## Atxn2 (Ataxin 2), Rattus norvegicus [F1M049]

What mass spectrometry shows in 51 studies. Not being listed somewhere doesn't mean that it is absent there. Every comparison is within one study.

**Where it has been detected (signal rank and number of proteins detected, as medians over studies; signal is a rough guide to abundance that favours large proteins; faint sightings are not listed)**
heart primordium; #1400 of 7200 (1 study)
primitive heart tube; #1400 of 7100 (1 study)
heart; #1500 of 4500 (6 studies, 810 to 2400)
cerebellum molecular layer; #1600 of 5100 (1 study)
cardiomyocytes; #1500 of 4200 (2 studies, 1000 to 2000)
left ventricle; #1700 of 5400 (1 study)
cerebellar white matter; #1700 of 4900 (1 study)
right ventricle; #1800 of 5300 (1 study)
INS-1 cells; #1700 of 5000 (1 study)
medial prefrontal cortex; #1800 of 4500 (1 study)
cortical neurons; #1800 of 4700 (1 study)
oligodendrocyte precursor cells; #1600 of 3400 (1 study)
cultured neuronal cells; #2200 of 6300 (1 study)
left atrium; #2200 of 5600 (1 study)
spinal cord; #2400 of 6700 (2 studies, 2000 to 2900)
right atrium; #2300 of 5700 (1 study)
astrocytes; #1900 of 3700 (1 study)
PC12 cells; #2000 of 3900 (1 study)
neurointermediate lobe of pituitary; #2800 of 7400 (2 studies, 2600 to 3000)
heart left ventricle; #1900 of 3400 (3 studies, 1600 to 2700)
bone marrow mesenchymal stromal cells; #2900 of 7300 (1 study)
hippocampus; #2500 of 5200 (6 studies, 1700 to 3700)
submandibular gland; #2400 of 4700 (1 study)
INS-1E cells; #3500 of 10000 (1 study)
liver; #2200 of 3600 (6 studies, 1300 to 2300)
frontal cortex; #2800 of 5800 (2 studies, 2700 to 2800)
cardiac fibroblasts; #1900 of 2800 (1 study)
atrial cardiomyocytes; #2600 of 4400 (1 study)
kidney; #3500 of 7300 (3 studies, 2800 to 3900)
NR8383 cells; #3400 of 6000 (1 study)
nucleus accumbens; #3500 of 5900 (2 studies, 3100 to 3800)
medial amygdala; #3000 of 4500 (1 study)
testis; #3900 of 5600 (1 study)

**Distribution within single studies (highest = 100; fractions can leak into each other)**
fractions of INS-1E cells: cytoplasm 100, membranes 93, whole 88, nucleus 49

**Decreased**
MCAO with 1 day reperfusion vs sham [right cerebral cortex of adult rats]: 1.7-fold (n=4)
morphine (10 mg/kg daily, 10 days) vs saline control [liver microsomal fraction of adult male Wistar rats]: 2.6-fold (n=3)

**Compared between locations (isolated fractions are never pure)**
nucleus vs total lysate [Rattus norvegicus INS-1E cells]: 1.8-fold lower (n=3)
right atrium vs right ventricle [heart tissue of rats]: 1.5-fold lower (n=3)

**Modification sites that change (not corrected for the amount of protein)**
S169 and/or S173 phosphorylation (B5DFB6): myocardial hypertrophy and fibrosis model vs control [rat cardiac cells in an in vitro model of myocardial hypertrophy and fibrosis]: 2.1-fold lower (n=3)
S202 phosphorylation (F1M049): thapsigargin vs untreated [differentiated rat L6 myotubes]: 2.5-fold higher (n=4)
S202 phosphorylation (F1M049): hyperosmotic stress vs untreated [differentiated rat L6 myotubes]: 3.1-fold higher (n=3)
S514 phosphorylation (F1M049): cyclosporine A (3 days) vs saline vehicle [kidney of Wistar rats]: 1.7-fold higher (n=4)
S581 phosphorylation (F1M049): thapsigargin vs untreated [differentiated rat L6 myotubes]: quantified only in thapsigargin (n=4)
S585 phosphorylation (F1M049): thapsigargin vs untreated [differentiated rat L6 myotubes]: quantified only in thapsigargin (n=4)